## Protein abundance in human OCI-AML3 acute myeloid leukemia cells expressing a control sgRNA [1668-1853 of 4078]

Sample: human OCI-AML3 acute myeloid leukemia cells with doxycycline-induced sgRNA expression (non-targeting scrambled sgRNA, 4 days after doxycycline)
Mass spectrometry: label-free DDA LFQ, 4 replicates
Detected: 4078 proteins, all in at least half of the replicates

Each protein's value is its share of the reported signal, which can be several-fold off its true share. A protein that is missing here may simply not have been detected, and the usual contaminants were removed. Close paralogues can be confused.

symbol	protein name	share (ppm)	seen in
GAK	Cyclin-G-associated kinase	67	4/4
INTS3	Integrator complex subunit 3	67	4/4
CISD2	CDGSH iron-sulfur domain-containing protein 2	67	4/4
UNC45A	Protein unc-45 homolog A	67	4/4
YTHDF3	YTH domain-containing family protein 3	67	4/4
GAMT	Guanidinoacetate N-methyltransferase	67	4/4
EXOSC7	Exosome complex component RRP42	67	4/4
NDUFS8	NADH dehydrogenase [ubiquinone] iron-sulfur protein 8, mitochondrial	67	4/4
SKIC8	Superkiller complex protein 8	67	4/4
SRP54	Signal recognition particle subunit SRP54	67	4/4
CRYZ	Quinone oxidoreductase	67	4/4
NDUFB6	NADH dehydrogenase [ubiquinone] 1 beta subcomplex subunit 6	67	4/4
GGH	Gamma-glutamyl hydrolase	67	4/4
HK1	Hexokinase-1	66	4/4
IFT25	Intraflagellar transport protein 25 homolog	66	4/4
COMMD9	COMM domain-containing protein 9	66	4/4
FNTA	Protein farnesyltransferase/geranylgeranyltransferase type-1 subunit alpha	66	4/4
CAB39	Calcium-binding protein 39	66	4/4
CNPY3	Protein canopy homolog 3	66	4/4
LSM12	Protein LSM12	66	4/4
RCSD1	CapZ-interacting protein	66	4/4
EMG1	Ribosomal RNA small subunit methyltransferase NEP1	66	4/4
KCTD12	BTB/POZ domain-containing protein KCTD12	66	4/4
GTF3C4	General transcription factor 3C polypeptide 4	66	4/4
CARS1	Cysteine--tRNA ligase, cytoplasmic	66	4/4
SCPEP1	Retinoid-inducible serine carboxypeptidase	66	4/4
TRMT10C	tRNA methyltransferase 10 homolog C	66	4/4
KTN1	Kinectin	65	4/4
CAPN2	Calpain-2 catalytic subunit	65	4/4
GAA	Lysosomal alpha-glucosidase	65	4/4
RER1	Protein RER1	65	4/4
CNN2	Calponin-2	65	4/4
NDUFA13	NADH dehydrogenase [ubiquinone] 1 alpha subcomplex subunit 13	65	4/4
PURA	Transcriptional activator protein Pur-alpha	65	4/4
SUN2	SUN domain-containing protein 2	65	4/4
TBL1XR1	F-box-like/WD repeat-containing protein TBL1XR1	65	4/4
SNX5	Sorting nexin-5	65	4/4
CCAR1	Cell division cycle and apoptosis regulator protein 1	65	4/4
NOP14	Nucleolar protein 14	65	4/4
POLDIP3	Polymerase delta-interacting protein 3	65	4/4
BTK	Tyrosine-protein kinase BTK	65	4/4
RAB18	Ras-related protein Rab-18	65	4/4
GNAS	Guanine nucleotide-binding protein G(s) subunit alpha isoforms short	65	4/4
OCIAD1	OCIA domain-containing protein 1	65	4/4
DUSP23	Dual specificity protein phosphatase 23	64	3/4
CTSA	Lysosomal protective protein	64	4/4
EDC4	Enhancer of mRNA-decapping protein 4	64	4/4
RAD21	Double-strand-break repair protein rad21 homolog	64	4/4
SPCS1	Signal peptidase complex subunit 1	64	4/4
MORF4L1	Mortality factor 4-like protein 1	64	4/4
SASH3	SAM and SH3 domain-containing protein 3	64	4/4
NDRG3	Protein NDRG3	64	4/4
CHTOP	Chromatin target of PRMT1 protein	64	4/4
DCTN1	Dynactin subunit 1	64	4/4
TSG101	Tumor susceptibility gene 101 protein	64	4/4
H1-10	Histone H1.10	64	4/4
MMS19	MMS19 nucleotide excision repair protein homolog	64	4/4
TPRG1L	Tumor protein p63-regulated gene 1-like protein	64	2/4
SIN3A	Paired amphipathic helix protein Sin3a	64	4/4
NUFIP2	FMR1-interacting protein NUFIP2	64	4/4
GFUS	GDP-L-fucose synthase	63	4/4
EIF2B5	Translation initiation factor eIF2B subunit epsilon	63	4/4
VPS28	Vacuolar protein sorting-associated protein 28 homolog	63	4/4
HPCAL1	Hippocalcin-like protein 1	63	4/4
PRPF31	U4/U6 small nuclear ribonucleoprotein Prp31	63	4/4
STAU1	Double-stranded RNA-binding protein Staufen homolog 1	63	4/4
DRAP1	Dr1-associated corepressor	63	4/4
MPI	Mannose-6-phosphate isomerase	63	4/4
DNAJC2	DnaJ homolog subfamily C member 2	63	4/4
RAB35	Ras-related protein Rab-35	63	4/4
IDH3G	Isocitrate dehydrogenase [NAD] subunit gamma, mitochondrial	63	4/4
NDUFA3	NADH dehydrogenase [ubiquinone] 1 alpha subcomplex subunit 3	63	4/4
COX15	Heme A synthase COX15	63	4/4
PPP4R3B	Serine/threonine-protein phosphatase 4 regulatory subunit 3B	63	4/4
TCOF1	Treacle protein	63	4/4
DIMT1	Dimethyladenosine transferase	62	4/4
ALDH1B1	Aldehyde dehydrogenase X, mitochondrial	62	4/4
BYSL	Bystin	62	4/4
TMEM43	Transmembrane protein 43	62	4/4
CSNK2A2	Casein kinase II subunit alpha'	62	4/4
WBP2	WW domain-binding protein 2	62	4/4
TMA16	Translation machinery-associated protein 16	62	4/4
CKS1B	Cyclin-dependent kinases regulatory subunit 1	62	4/4
NDUFA10	NADH dehydrogenase [ubiquinone] 1 alpha subcomplex subunit 10, mitochondrial	62	4/4
TBL3	Transducin beta-like protein 3	62	4/4
NCAPD2	Condensin complex subunit 1	62	4/4
KPNA1	Importin subunit alpha-5	62	4/4
MAK16	Protein MAK16 homolog	62	4/4
NEK9	Serine/threonine-protein kinase Nek9	62	4/4
SMARCE1	SWI/SNF-related matrix-associated actin-dependent regulator of chromatin subfamily E member 1	62	4/4
CHID1	Chitinase domain-containing protein 1	62	4/4
DCK	Deoxycytidine kinase	62	4/4
ITGA5	Integrin alpha-5	62	4/4
ACSL1	Long-chain-fatty-acid--CoA ligase 1	62	4/4
GMFB	Glia maturation factor beta	62	4/4
MRPL19	Large ribosomal subunit protein bL19m	62	4/4
EXOSC4	Exosome complex component RRP41	62	4/4
NUP54	Nucleoporin p54	62	4/4
AP2M1	AP-2 complex subunit mu	62	4/4
MKI67	Proliferation marker protein Ki-67	61	4/4
NUP37	Nucleoporin Nup37	61	4/4
ITGAL	Integrin alpha-L	61	4/4
RANBP3	Ran-binding protein 3	61	4/4
SUPV3L1	ATP-dependent RNA helicase SUPV3L1, mitochondrial	61	4/4
SLC25A13	Electrogenic aspartate/glutamate antiporter SLC25A13, mitochondrial	61	4/4
LZIC	Protein LZIC	61	4/4
TBC1D5	TBC1 domain family member 5	61	4/4
SMARCB1	SWI/SNF-related matrix-associated actin-dependent regulator of chromatin subfamily B member 1	61	4/4
NDUFS1	NADH-ubiquinone oxidoreductase 75 kDa subunit, mitochondrial	61	4/4
ARL6IP5	PRA1 family protein 3	61	4/4
NOMO2/NOMO3/NOMO1	BOS complex subunit NOMO2	61	4/4
TSR1	Pre-rRNA-processing protein TSR1 homolog	61	4/4
MRPL1	Large ribosomal subunit protein uL1m	61	4/4
TM9SF2	Transmembrane 9 superfamily member 2	61	4/4
RRP1	Ribosomal RNA processing protein 1 homolog A	61	4/4
NPEPPS	Puromycin-sensitive aminopeptidase	61	4/4
LUC7L3	Luc7-like protein 3	60	4/4
TMED5	Transmembrane emp24 domain-containing protein 5	60	4/4
MIA3	Transport and Golgi organization protein 1 homolog	60	4/4
SRGAP2	SLIT-ROBO Rho GTPase-activating protein 2	60	4/4
ZFR	Zinc finger RNA-binding protein	60	4/4
PACSIN2	Protein kinase C and casein kinase substrate in neurons protein 2	60	4/4
PIN4	Peptidyl-prolyl cis-trans isomerase NIMA-interacting 4	60	4/4
CYFIP1	Cytoplasmic FMR1-interacting protein 1	60	4/4
MRPL39	Large ribosomal subunit protein mL39	60	4/4
NUP107	Nuclear pore complex protein Nup107	60	4/4
CAMK1D	Calcium/calmodulin-dependent protein kinase type 1D	60	3/4
LARP4B	La-related protein 4B	60	4/4
MBOAT7	Membrane-bound acylglycerophosphatidylinositol O-acyltransferase MBOAT7	60	4/4
NT5C	5'(3')-deoxyribonucleotidase, cytosolic type	60	4/4
CPT2	Carnitine O-palmitoyltransferase 2, mitochondrial	59	4/4
HMOX2	Heme oxygenase 2	59	4/4
RALA	Ras-related protein Ral-A	59	4/4
NUP50	Nuclear pore complex protein Nup50	59	4/4
AP2A2	AP-2 complex subunit alpha-2	59	4/4
IQGAP2	Ras GTPase-activating-like protein IQGAP2	59	4/4
WDR5	WD repeat-containing protein 5	59	4/4
SLC38A2	Sodium-coupled neutral amino acid symporter 2	59	2/4
SRPRA	Signal recognition particle receptor subunit alpha	59	4/4
PGRMC1	Membrane-associated progesterone receptor component 1	59	4/4
IGF2BP1	Insulin-like growth factor 2 mRNA-binding protein 1	59	4/4
ESYT2	Extended synaptotagmin-2	59	4/4
TRIM56	E3 ubiquitin-protein ligase TRIM56	59	4/4
MAGT1	Dolichyl-diphosphooligosaccharide--protein glycosyltransferase subunit MAGT1	59	4/4
DNAJA3	DnaJ homolog subfamily A member 3, mitochondrial	59	4/4
STUB1	E3 ubiquitin-protein ligase CHIP	59	4/4
ARF5	ADP-ribosylation factor 5	59	4/4
IRF2BP1	Interferon regulatory factor 2-binding protein 1	59	4/4
UBE2G1	Ubiquitin-conjugating enzyme E2 G1	59	4/4
TXLNA	Alpha-taxilin	59	4/4
RBM17	Splicing factor 45	58	4/4
GGCT	Gamma-glutamylcyclotransferase	58	4/4
PRPF6	Pre-mRNA-processing factor 6	58	4/4
SACM1L	Phosphatidylinositol-3-phosphatase SAC1	58	4/4
DTD1	D-aminoacyl-tRNA deacylase 1	58	4/4
URB1	Nucleolar pre-ribosomal-associated protein 1	58	4/4
DLG1	Disks large homolog 1	58	4/4
SUGT1	Protein SGT1 homolog	58	4/4
THOC2	THO complex subunit 2	58	4/4
FAF1	FAS-associated factor 1	58	4/4
PPID	Peptidyl-prolyl cis-trans isomerase D	58	4/4
PSMD9	26S proteasome non-ATPase regulatory subunit 9	58	4/4
RPRD1B	Regulation of nuclear pre-mRNA domain-containing protein 1B	58	4/4
CLTB	Clathrin light chain B	58	4/4
LAMTOR5	Ragulator complex protein LAMTOR5	58	4/4
DPP7	Dipeptidyl peptidase 2	58	4/4
ZNF622	Cytoplasmic 60S subunit biogenesis factor ZNF622	58	4/4
CHMP5	Charged multivesicular body protein 5	57	4/4
NTPCR	Cancer-related nucleoside-triphosphatase	57	4/4
DDRGK1	DDRGK domain-containing protein 1	57	4/4
PDCL3	Phosducin-like protein 3	57	4/4
POLA2	DNA polymerase alpha subunit B	57	4/4
SH3KBP1	SH3 domain-containing kinase-binding protein 1	57	4/4
CASP3	Caspase-3	57	4/4
LAIR1	Leukocyte-associated immunoglobulin-like receptor 1	57	4/4
DPP9	Dipeptidyl peptidase 9	57	4/4
NUDT1	Oxidized purine nucleoside triphosphate hydrolase	57	4/4
NECAP2	Adaptin ear-binding coat-associated protein 2	57	4/4
NDUFA9	NADH dehydrogenase [ubiquinone] 1 alpha subcomplex subunit 9, mitochondrial	57	4/4
PLAA	Phospholipase A-2-activating protein	56	4/4
NCS1	Neuronal calcium sensor 1	56	4/4
FLII	Protein flightless-1 homolog	56	4/4
GFM1	Elongation factor G, mitochondrial	56	4/4
MAPKAPK2	MAP kinase-activated protein kinase 2	56	4/4
ECI1	Enoyl-CoA delta isomerase 1, mitochondrial	56	4/4
GNPDA1	Glucosamine-6-phosphate deaminase 1	56	4/4